== Sidt2 SID1 transmembrane family member 2 in Mus musculus ==

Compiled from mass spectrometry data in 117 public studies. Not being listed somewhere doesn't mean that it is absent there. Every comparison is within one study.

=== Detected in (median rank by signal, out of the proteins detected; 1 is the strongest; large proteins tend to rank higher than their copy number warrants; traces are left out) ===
* spinal cord macrophages | #1300 of 8400 (1 study)
* nucleus pulposus | #1100 of 4300 (1 study)
* primary neurons | #1700 of 9200 (1 study)
* femur | #1600 of 6200 (1 study)
* forearm bone | #1700 of 6400 (1 study)
* pelvis | #1800 of 6100 (1 study)
* podocytes | #2100 of 7400 (1 study)
* subcutaneous adipose tissue | #2200 of 8700 (1 study)
* calvaria | #1900 of 4600 (1 study)
* tenocytes | #2400 of 6200 (1 study)
* lymph node fibroblastic reticular cells | #1700 of 2800 (1 study)
* visceral adipose tissue | #2600 of 6400 (2 studies, 2400 to 2700)
* brown adipose tissue | #2700 of 6300 (2 studies, 2200 to 3300)
* hepatoma cells | #3400 of 8600 (1 study)
* thoracic aorta | #3300 of 7900 (1 study)
* skin fibroblasts | #2800 of 5400 (1 study)
* striatum | #3300 of 7800 (1 study)
* peritoneal macrophages | #3200 of 6800 (1 study)
* intestine | #3500 of 7800 (2 studies, 3400 to 3600)
* blood myeloid cells | #3200 of 6000 (1 study)
* kidney glomerulus | #3900 of 8800 (1 study)
* T cells | #3100 of 5700 (2 studies, 2500 to 3800)
* fibroblasts | #3800 of 7900 (1 study)
* Hoxb8-derived macrophages | #3100 of 5100 (2 studies, 2900 to 3200)
* alveolar macrophages | #2800 of 4000 (1 study)
* cortical neurons | #3800 of 7700 (2 studies, 3200 to 4500)
* subcutaneous white adipose tissue | #3600 of 6900 (2 studies, 2600 to 4600)
* full-grown oocytes | #2900 of 4200 (1 study)
* colon | #4200 of 8700 (2 studies, 2500 to 5900)
* liver-recruited macrophages | #3100 of 4600 (1 study)
* ovary | #4000 of 7900 (1 study)
* microglia | #3500 of 6000 (5 studies, 1700 to 6600)
* liver | #3700 of 6500 (21 studies, middle half 3500 to 4300)
* paw skin | #3800 of 6900 (2 studies, 3700 to 4000)
* kidney | #4100 of 7900 (5 studies, 2500 to 6700)
* hepatocytes | #3900 of 7100 (2 studies, 3200 to 4600)
* preosteoclasts | #3500 of 5600 (1 study)
* jejunum | #4100 of 7600 (2 studies, 2600 to 5700)
* cardiomyocytes | #3500 of 5500 (1 study)
* lymph node T cells | #4000 of 7000 (1 study)
* mast cells | #3900 of 6600 (1 study)
* cytotoxic T cells | #4000 of 6600 (1 study)
* C2C12 cells | #4200 of 7200 (1 study)
* lung | #4500 of 7900 (7 studies, 1400 to 5400)
* spleen | #4500 of 7900 (4 studies, 3700 to 4900)
* pancreas | #4600 of 7900 (1 study)
* cultured microglia | #4300 of 7000 (1 study)
* CD4+ T cells | #4400 of 7200 (4 studies, 2500 to 5100)
* lung fibroblasts | #4400 of 7100 (1 study)
* CD8+ T cells | #4400 of 6900 (6 studies, 3700 to 5100)
* brain | #4400 of 6800 (4 studies, 3400 to 7300)
* mini-oocytes | #4200 of 6000 (1 study)
* embryonic fibroblasts | #4500 of 6900 (8 studies, middle half 3300 to 4700)
* hematopoietic progenitor cells | #4500 of 6600 (1 study)
* NIH-3T3 cells | #4600 of 6800 (1 study)
* splenic red pulp macrophages | #4500 of 6400 (1 study)
* dorsal root ganglion | #5400 of 8800 (2 studies, 4800 to 6000)
* brain endothelial cells | #4900 of 7200 (1 study)
* IMG microglial cells | #5100 of 7700 (2 studies, 4700 to 5500)
* BV-2 cells | #5200 of 8100 (1 study)
* Th2 cells | #5000 of 7200 (1 study)
* testis | #5500 of 8600 (3 studies, 5000 to 5800)
* glomeruli | #5900 of 9700 (1 study)

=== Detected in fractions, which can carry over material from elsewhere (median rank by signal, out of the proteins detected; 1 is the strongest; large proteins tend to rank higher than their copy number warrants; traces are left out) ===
* bone marrow, membranes | #1800 of 8500 (1 study)

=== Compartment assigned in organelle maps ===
* lysosome | kidney, liver, E14TG2a cells

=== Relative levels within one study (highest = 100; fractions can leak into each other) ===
* lung 100
* fractions of 4T1 cells: motile vesicles 100, 2800 g pellet 47, blebbisomes 44, large extracellular vesicles 30, down to small extracellular vesicles 19

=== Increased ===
* primary B cells from mouse lymph nodes, activated in culture; rapamycin vs no rapamycin, both with anti-IgM + anti-CD40 + IL-4: 3× (n=3)
* splenic CD23+ B cells from mice, purified and stimulated in vitro; TLR9 ligand added vs none, in Rock1 knockout B cells stimulated with anti-IgM and anti-CD40: 1.4× (n=4)
* cultured mouse keratinocytes co-cultured with dermal fibroblasts; Foxn1 overexpression vs GFP control, both in normoxia: 1.7×
* liver of male C57BL/6J mice; cold (5 °C) vs thermoneutral (30 °C), 3 weeks: 1.6× (n=8)
* acutely isolated (CD11b MACS) microglia from mice; Cln3Δex7/8 homozygous vs control, at 12 months of age: 1.6× (n=4)
* pancreatic islets of female mice; beta-cell Vps41 knockout vs floxed control: 2.3× (n=3)
* phagosomes isolated from RAW264.7 mouse macrophages; IFN-γ activation vs resting: 2.2× (n=3)
* spleen of C57BL/6J mice; 4 weeks vs 1 week of age: 1.5× (n=10)

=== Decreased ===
* primary B cells from mouse lymph nodes; activated vs naive: 2.1× (n=3)
* B cells purified from lymph nodes of adult C57BL/6 mice; anti-CD40 + IL-4 (40 h) vs naive: 1.7× (n=3)
* B cells purified from lymph nodes of adult C57BL/6 mice; anti-IgM + anti-CD40 (40 h) vs naive: 1.6× (n=3)
* B cells purified from lymph nodes of adult C57BL/6 mice; anti-IgM + anti-CD40 + IL-4 (40 h) vs naive: 1.8× (n=3)
* B cells purified from lymph nodes of adult C57BL/6 mice; anti-IgM + IL-4 (40 h) vs naive: 1.9× (n=3)
* brain of C57BL/6J mice; 4 weeks vs 1 week of age: 3.1× (n=9)
* oocyte-like cells (mini-oocytes) induced in culture from mouse embryonic stem cells vs fully grown oocytes collected from ovaries of mice; 4F mini-oocytes (day 21) vs in vivo fully grown oocytes: 1.9× (n=3)

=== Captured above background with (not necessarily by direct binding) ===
* anti-HA pull-downs from immortalized mouse embryonic fibroblasts; LysoTag lysosome IP vs mock IP, wild-type VPS35: 11× (n=6)
* anti-HA pull-downs from immortalized mouse embryonic fibroblasts; LysoTag lysosome IP vs mock IP, VPS35 D620N: 13× (n=6)
* anti-HA pull-downs from homozygous VPS35 D620N knock-in mouse embryonic fibroblasts; LysoTag lysosome IP vs mock IP: 7.8× (n=6)
* lysosome immunoprecipitates from liver of adult mice; LysoTag (L+) lysosome IP vs control (L-) IP: 97× (n=3)

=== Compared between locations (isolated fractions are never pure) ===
* extracellular vesicles from mouse 4T1 breast cancer cells; MoVes vs small EVs: 5.7× higher (n=3)
* extracellular vesicles from mouse 4T1 breast cancer cells; MoVes vs large EVs: 2.9× higher (n=3)
* Mus musculus; brain capillary fraction vs whole brain lysate: 3.3× higher (n=4)
* Mus musculus; lung vs kidney: quantified only in lung (n=3)

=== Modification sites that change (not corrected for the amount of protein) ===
* S389 phosphorylation (Q8CIF6): mouse 3T3-L1 adipocytes differentiated in culture; dexamethasone vs untreated, both unstimulated: 1.6× lower (n=4)
* S389 phosphorylation (Q8CIF6): mouse Ba/F3 pro-B cells expressing JAK2 V617F; Ybx1 shRNA knockdown vs non-targeting shRNA: 1.7× lower (n=4)
* S401 phosphorylation (Q8CIF6): quiescent primary lung fibroblasts from mice, grown to confluence in culture; 32 °C vs 37 °C, both in 350 mOsm/l medium: 1.8× higher (n=2)
* S404 phosphorylation (Q8CIF6): quiescent primary lung fibroblasts from mice, grown to confluence in culture; 32 °C vs 37 °C, both in 350 mOsm/l medium: 2.8× higher (n=2)